## Streptomyces coelicolor SCO4109 – Oxidoreductase

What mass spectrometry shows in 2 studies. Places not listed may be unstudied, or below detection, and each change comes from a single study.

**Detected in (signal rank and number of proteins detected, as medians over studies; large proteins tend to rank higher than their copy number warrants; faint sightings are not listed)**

cultured cells	rank 960 of 2100 (1 study)

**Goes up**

Streptomyces coelicolor colonies grown on SFM agar; strain 2H1A vs wild type: 1.7-fold (n=3)
Streptomyces coelicolor colonies grown on SFM agar; strain 8H1B vs wild type: 1.7-fold (n=3)
Streptomyces coelicolor colonies grown on SFM agar; strain 9H1B vs wild type: 1.7-fold (n=3)

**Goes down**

mycelium of Streptomyces coelicolor M1152 from batch fermentations vs mycelium of Streptomyces coelicolor M145 from batch fermentations; M1152 vs M145 at 33 h after inoculation: 4.8-fold (n=3)